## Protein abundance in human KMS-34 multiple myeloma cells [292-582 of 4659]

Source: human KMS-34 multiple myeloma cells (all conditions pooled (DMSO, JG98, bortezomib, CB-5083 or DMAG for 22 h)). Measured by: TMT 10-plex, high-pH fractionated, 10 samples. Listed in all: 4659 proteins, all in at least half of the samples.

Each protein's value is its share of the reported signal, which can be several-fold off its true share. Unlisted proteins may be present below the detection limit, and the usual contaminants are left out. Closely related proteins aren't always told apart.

gene	protein_name	abundance (ppm)
PHB1	Prohibitin 1	760
CSDE1	Cold shock domain-containing protein E1	760
UQCRB	Cytochrome b-c1 complex subunit 7	760
EEF1D	Elongation factor 1-delta	760
DNAJC1	DnaJ homolog subfamily C member 1	760
USP5	Ubiquitin carboxyl-terminal hydrolase 5	750
ARHGDIA	Rho GDP-dissociation inhibitor 1	750
PSMD3	26S proteasome non-ATPase regulatory subunit 3	750
TPT1	Translationally-controlled tumor protein	750
SNRPD2	Small nuclear ribonucleoprotein Sm D2	750
MYO18A	Unconventional myosin-XVIIIa	750
NANS	N-acetylneuraminate-9-phosphate synthase	740
TALDO1	Transaldolase	740
EEF1B2	Elongation factor 1-beta	740
RPS9	Small ribosomal subunit protein uS4	740
HCFC1	Host cell factor 1	730
NAMPT	Nicotinamide phosphoribosyltransferase	730
HNRNPR	Heterogeneous nuclear ribonucleoprotein R	730
LUC7L2	Putative RNA-binding protein Luc7-like 2	730
HNRNPA0	Heterogeneous nuclear ribonucleoprotein A0	730
PABPC4	Polyadenylate-binding protein 4	730
RARS1	Arginine--tRNA ligase, cytoplasmic	730
CLIC1	Chloride intracellular channel protein 1	730
RPL13	Large ribosomal subunit protein eL13	730
ATP1A1	Sodium/potassium-transporting ATPase subunit alpha-1	720
PSMA1	Proteasome subunit alpha type-1	720
ESYT1	Extended synaptotagmin-1	720
GSPT1	Eukaryotic peptide chain release factor GTP-binding subunit ERF3A	710
ST13/ST13P5	Hsc70-interacting protein	710
PARK7	Parkinson disease protein 7	710
EIF3C/EIF3CL	Eukaryotic translation initiation factor 3 subunit C	710
PRDX5	Peroxiredoxin-5, mitochondrial	700
PDHB	Pyruvate dehydrogenase E1 component subunit beta, mitochondrial	700
SET/SETSIP	Protein SET	700
STOML2	Stomatin-like protein 2, mitochondrial	700
DDX46	Probable ATP-dependent RNA helicase DDX46	700
SF3A1	Splicing factor 3A subunit 1	690
HADH	Hydroxyacyl-coenzyme A dehydrogenase, mitochondrial	690
PSMD2	26S proteasome non-ATPase regulatory subunit 2	690
SRRM2	Serine/arginine repetitive matrix protein 2	690
RPL17	Large ribosomal subunit protein uL22	690
FBL	rRNA 2'-O-methyltransferase fibrillarin	690
DNMT1	DNA (cytosine-5)-methyltransferase 1	690
SNRNP200	U5 small nuclear ribonucleoprotein 200 kDa helicase	690
PSMD6	26S proteasome non-ATPase regulatory subunit 6	690
ALDOC	Fructose-bisphosphate aldolase C	680
KARS1	Lysine--tRNA ligase	680
SF3B1	Splicing factor 3B subunit 1	680
RPL18A	Large ribosomal subunit protein eL20	680
PAICS	Bifunctional phosphoribosylaminoimidazole carboxylase/phosphoribosylaminoimidazole succinocarboxamide synthetase	670
COX5A	Cytochrome c oxidase subunit 5A, mitochondrial	670
HUWE1	E3 ubiquitin-protein ligase HUWE1	670
ADAR	Double-stranded RNA-specific adenosine deaminase	670
RPL8	Large ribosomal subunit protein uL2	670
PPP2R1A	Serine/threonine-protein phosphatase 2A 65 kDa regulatory subunit A alpha isoform	670
PRDX6	Peroxiredoxin-6	660
FEN1	Flap endonuclease 1	660
PSMD1	26S proteasome non-ATPase regulatory subunit 1	660
MZB1	Marginal zone B- and B1-cell-specific protein	660
CNDP2	Cytosolic non-specific dipeptidase	660
GOLGB1	Golgin subfamily B member 1	660
GTF2I	General transcription factor II-I	660
SLC25A5	ADP/ATP translocase 2	650
PSME1	Proteasome activator complex subunit 1	650
ABCF1	ATP-binding cassette sub-family F member 1	650
CAD	Multifunctional protein CAD	650
RUVBL2	RuvB-like 2	650
UQCRC1	Cytochrome b-c1 complex subunit 1, mitochondrial	650
PSMA7	Proteasome subunit alpha type-7	650
GSTK1	Glutathione S-transferase kappa 1	640
MYL6	Myosin light polypeptide 6	640
ATP5PO	ATP synthase peripheral stalk subunit OSCP, mitochondrial	640
DBI	Acyl-CoA-binding protein	640
HCLS1	Hematopoietic lineage cell-specific protein	640
RAB1A	Ras-related protein Rab-1A	640
TMSB10	Thymosin beta-10	640
RPL24	Large ribosomal subunit protein eL24	640
EFTUD2	116 kDa U5 small nuclear ribonucleoprotein component	640
RPS8	Small ribosomal subunit protein eS8	630
DEPTOR	DEP domain-containing mTOR-interacting protein	630
NUP210	Nuclear pore membrane glycoprotein 210	630
SRP14	Signal recognition particle 14 kDa protein	630
U2AF1	Splicing factor U2AF 35 kDa subunit	630
SF3B2	Splicing factor 3B subunit 2	630
HP1BP3	Heterochromatin protein 1-binding protein 3	630
DDX39A	ATP-dependent RNA helicase DDX39A	630
DNAJC7	DnaJ homolog subfamily C member 7	620
PPM1G	Protein phosphatase 1G	620
MYL12A/MYL12B	Myosin regulatory light chain 12A	620
AGK	Acylglycerol kinase, mitochondrial	620
PCK2	Phosphoenolpyruvate carboxykinase [GTP], mitochondrial	620
OS9	Protein OS-9	620
PGD	6-phosphogluconate dehydrogenase, decarboxylating	620
MIA3	Transport and Golgi organization protein 1 homolog	620
DECR1	2,4-dienoyl-CoA reductase [(3E)-enoyl-CoA-producing], mitochondrial	620
IDH2	Isocitrate dehydrogenase [NADP], mitochondrial	610
NAP1L1	Nucleosome assembly protein 1-like 1	610
RPS7	Small ribosomal subunit protein eS7	610
PSMC6	26S proteasome regulatory subunit 10B	610
GOT1	Aspartate aminotransferase, cytoplasmic	610
NHERF1	Na(+)/H(+) exchange regulatory cofactor NHE-RF1	610
CPNE3	Copine-3	610
RPS17	Small ribosomal subunit protein eS17	610
FARSB	Phenylalanine--tRNA ligase beta subunit	610
CBX5	Chromobox protein homolog 5	610
FMNL1	Formin-like protein 1	610
IDH1	Isocitrate dehydrogenase [NADP] cytoplasmic	610
NAT10	RNA cytidine acetyltransferase	600
RPS27A	Ubiquitin-ribosomal protein eS31 fusion protein	600
PSMC4	26S proteasome regulatory subunit 6B	600
MAT2A	S-adenosylmethionine synthase isoform type-2	600
PSMC2	26S proteasome regulatory subunit 7	600
SRRT	Serrate RNA effector molecule homolog	600
RTCB	RNA-splicing ligase RtcB homolog	590
RPL9	Large ribosomal subunit protein uL6	590
ATP5PF	ATP synthase peripheral stalk subunit F6, mitochondrial	590
PRPF6	Pre-mRNA-processing factor 6	590
LMNA	Prelamin-A/C	590
UBA2	SUMO-activating enzyme subunit 2	590
MDH1	Malate dehydrogenase, cytoplasmic	590
ALDH18A1	Delta-1-pyrroline-5-carboxylate synthase	590
RBM14	RNA-binding protein 14	590
RALY	RNA-binding protein Raly	590
STRAP	Serine-threonine kinase receptor-associated protein	590
CDK6	Cyclin-dependent kinase 6	590
LASP1	LIM and SH3 domain protein 1	590
OXCT1	Succinyl-CoA:3-ketoacid coenzyme A transferase 1, mitochondrial	590
PSPC1	Paraspeckle component 1	590
PSMD13	26S proteasome non-ATPase regulatory subunit 13	590
MTA2	Metastasis-associated protein MTA2	580
RAN	GTP-binding nuclear protein Ran	580
NSF	Vesicle-fusing ATPase	580
RANBP1	Ran-specific GTPase-activating protein	580
UBTF	Nucleolar transcription factor 1	580
NASP	Nuclear autoantigenic sperm protein	580
HNRNPDL	Heterogeneous nuclear ribonucleoprotein D-like	580
MVP	Major vault protein	580
EIF3J	Eukaryotic translation initiation factor 3 subunit J	580
PFKM	ATP-dependent 6-phosphofructokinase, muscle type	570
ARCN1	Coatomer subunit delta	570
PBXIP1	Pre-B-cell leukemia transcription factor-interacting protein 1	570
SMARCC2	SWI/SNF complex subunit SMARCC2	570
RPS15A	Small ribosomal subunit protein uS8	570
PPIF	Peptidyl-prolyl cis-trans isomerase F, mitochondrial	570
ITGB7	Integrin beta-7	570
COPA	Coatomer subunit alpha	570
PTBP1	Polypyrimidine tract-binding protein 1	570
ATAD3A	ATPase family AAA domain-containing protein 3A	570
PRDX2	Peroxiredoxin-2	560
PSME2	Proteasome activator complex subunit 2	560
DDX1	ATP-dependent RNA helicase DDX1	560
NME1	Nucleoside diphosphate kinase A	560
ANP32A	Acidic leucine-rich nuclear phosphoprotein 32 family member A	560
RPS16	Small ribosomal subunit protein uS9	560
TPM3	Tropomyosin alpha-3 chain	560
RAD50	DNA repair protein RAD50	560
RACK1	Small ribosomal subunit protein RACK1	560
NSUN2	RNA cytosine C(5)-methyltransferase NSUN2	560
HADHB	Trifunctional enzyme subunit beta, mitochondrial	560
RPS19	Small ribosomal subunit protein eS19	560
ADA	Adenosine deaminase	560
USO1	General vesicular transport factor p115	550
EIF5B	Eukaryotic translation initiation factor 5B	550
GNAI2	Guanine nucleotide-binding protein G(i) subunit alpha-2	550
LARS1	Leucine--tRNA ligase, cytoplasmic	550
VAPA	Vesicle-associated membrane protein-associated protein A	550
NAA15	N-alpha-acetyltransferase 15, NatA auxiliary subunit	550
TIMM44	Mitochondrial import inner membrane translocase subunit TIM44	550
EIF1AX	Eukaryotic translation initiation factor 1A, X-chromosomal	550
YBX1	Y-box-binding protein 1	550
ATP5F1C	ATP synthase F(1) complex subunit gamma, mitochondrial	550
CHCHD3	MICOS complex subunit MIC19	540
FXR1	RNA-binding protein FXR1	540
DARS1	Aspartate--tRNA ligase, cytoplasmic	540
COPB2	Coatomer subunit beta'	540
PDCD11	Protein RRP5 homolog	540
COPG1	Coatomer subunit gamma-1	540
IRF4	Interferon regulatory factor 4	540
TFAM	Transcription factor A, mitochondrial	540
DNM1L	Dynamin-1-like protein	540
OLA1	Obg-like ATPase 1	540
MYDGF	Myeloid-derived growth factor	540
CHORDC1	Cysteine and histidine-rich domain-containing protein 1	530
FERMT3	Fermitin family homolog 3	530
SUPT16H	FACT complex subunit SPT16	530
RCN1	Reticulocalbin-1	530
MAPRE1	Microtubule-associated protein RP/EB family member 1	530
CTPS1	CTP synthase 1	530
DNAJB1	DnaJ homolog subfamily B member 1	530
SARS1	Serine--tRNA ligase, cytoplasmic	530
PRPF40A	Pre-mRNA-processing factor 40 homolog A	530
H1-10	Histone H1.10	530
LMAN1	Protein ERGIC-53	530
CS	Citrate synthase, mitochondrial	530
SRP68	Signal recognition particle subunit SRP68	530
ACTR3	Actin-related protein 3	530
RPL7A	Large ribosomal subunit protein eL8	530
GFPT1	Glutamine--fructose-6-phosphate aminotransferase [isomerizing] 1	520
PNPT1	Polyribonucleotide nucleotidyltransferase 1, mitochondrial	520
PSMC5	26S proteasome regulatory subunit 8	520
PCNA	Proliferating cell nuclear antigen	520
ETFB	Electron transfer flavoprotein subunit beta	520
SNRNP70	U1 small nuclear ribonucleoprotein 70 kDa	520
SF3B3	Splicing factor 3B subunit 3	520
RPL27	Large ribosomal subunit protein eL27	520
TUBB	Tubulin beta chain	510
DUT	Deoxyuridine 5'-triphosphate nucleotidohydrolase, mitochondrial	510
RPLP0/RPLP0P6	Large ribosomal subunit protein uL10	510
QARS1	Glutamine--tRNA ligase	510
PUF60	Poly(U)-binding-splicing factor PUF60	510
NAP1L4	Nucleosome assembly protein 1-like 4	510
ABCF2	ATP-binding cassette sub-family F member 2	510
TXNL1	Thioredoxin-like protein 1	510
RBM39	RNA-binding protein 39	510
SSRP1	FACT complex subunit SSRP1	500
UPF1	Regulator of nonsense transcripts 1	500
NDUFB10	NADH dehydrogenase [ubiquinone] 1 beta subcomplex subunit 10	500
RPS18	Small ribosomal subunit protein uS13	500
SORD	Sorbitol dehydrogenase	500
PPP1R12A	Protein phosphatase 1 regulatory subunit 12A	500
PSMA6	Proteasome subunit alpha type-6	500
UBAP2L	Ubiquitin-associated protein 2-like	500
CNN2	Calponin-2	500
RPL13A	Large ribosomal subunit protein uL13	500
DKC1	H/ACA ribonucleoprotein complex subunit DKC1	500
BCLAF1	Bcl-2-associated transcription factor 1	500
RPS10	Small ribosomal subunit protein eS10	500
SLC1A5	Neutral amino acid transporter B(0)	500
MTREX	Exosome RNA helicase MTR4	500
CNPY2	Protein canopy homolog 2	500
RPL22	Large ribosomal subunit protein eL22	500
ASS1	Argininosuccinate synthase	490
RECQL	ATP-dependent DNA helicase Q1	490
RPL21	Large ribosomal subunit protein eL21	490
ELOB	Elongin-B	490
GMFG	Glia maturation factor gamma	490
CAPZA1	F-actin-capping protein subunit alpha-1	490
HSPA4L	Heat shock 70 kDa protein 4L	490
TKFC	Triokinase/FMN cyclase	480
EIF2S3/EIF2S3B	Eukaryotic translation initiation factor 2 subunit 3	480
SLC25A3	Solute carrier family 25 member 3	480
HNRNPAB	Heterogeneous nuclear ribonucleoprotein A/B	480
ATP6V1A	V-type proton ATPase catalytic subunit A	480
GOLM1	Golgi membrane protein 1	480
SLC25A20	Mitochondrial carnitine/acylcarnitine carrier protein	480
NPEPPS	Puromycin-sensitive aminopeptidase	480
NUDC	Nuclear migration protein nudC	480
H2AZ2/H2AZ1	Histone H2A.V	480
EIF3D	Eukaryotic translation initiation factor 3 subunit D	480
HPRT1	Hypoxanthine-guanine phosphoribosyltransferase	480
RAP1B/RAP1BL	Ras-related protein Rap-1b	480
SRP9	Signal recognition particle 9 kDa protein	470
PSMD11	26S proteasome non-ATPase regulatory subunit 11	470
EIF3I	Eukaryotic translation initiation factor 3 subunit I	470
RPS13	Small ribosomal subunit protein uS15	470
RPS28	Small ribosomal subunit protein eS28	470
FUBP1	Far upstream element-binding protein 1	470
CAPZB	F-actin-capping protein subunit beta	470
TRMT10C	tRNA methyltransferase 10 homolog C	470
TNPO1	Transportin-1	470
TWF2	Twinfilin-2	470
RPL36A	Large ribosomal subunit protein eL42	470
CLIC2	Chloride intracellular channel protein 2	470
CORO7	Coronin-7	470
PRDX4	Peroxiredoxin-4	470
ACIN1	Apoptotic chromatin condensation inducer in the nucleus	470
RCC2	Protein RCC2	470
KHDRBS1	KH domain-containing, RNA-binding, signal transduction-associated protein 1	470
S100A11	Protein S100-A11	470
PFDN2	Prefoldin subunit 2	460
EIF2S1	Eukaryotic translation initiation factor 2 subunit 1	460
NUCB1	Nucleobindin-1	460
IARS2	Isoleucine--tRNA ligase, mitochondrial	460
HSD17B10	3-hydroxyacyl-CoA dehydrogenase type-2	460
ANXA7	Annexin A7	460
MTHFD1L	Monofunctional C1-tetrahydrofolate synthase, mitochondrial	450
RPL34	Large ribosomal subunit protein eL34	450
COX4I1	Cytochrome c oxidase subunit 4 isoform 1, mitochondrial	450
RPS20	Small ribosomal subunit protein uS10	450
ZBTB38	Zinc finger and BTB domain-containing protein 38	450
RAD23B	UV excision repair protein RAD23 homolog B	450
MTPN	Myotrophin	450
PPID	Peptidyl-prolyl cis-trans isomerase D	450
PYCR1	Pyrroline-5-carboxylate reductase 1, mitochondrial	450
CORO1C	Coronin-1C	450
TSFM	Elongation factor Ts, mitochondrial	450
PDHA1	Pyruvate dehydrogenase E1 component subunit alpha, somatic form, mitochondrial	450
GLG1	Golgi apparatus protein 1	440
OGDH	2-oxoglutarate dehydrogenase complex component E1	440
HTATSF1	17S U2 SnRNP complex component HTATSF1	440
PDAP1	28 kDa heat- and acid-stable phosphoprotein	440